lys-4, Homoaconitase, mitochondrial, Neurospora crassa

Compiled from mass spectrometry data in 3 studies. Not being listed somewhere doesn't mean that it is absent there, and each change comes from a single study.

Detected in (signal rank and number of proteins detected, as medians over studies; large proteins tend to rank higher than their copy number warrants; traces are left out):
cultured cells: rank 450 of 3200 (2 studies, 240 to 660)
conidia: rank 700 of 3600 (1 study)
mycelium: rank 800 of 3600 (1 study)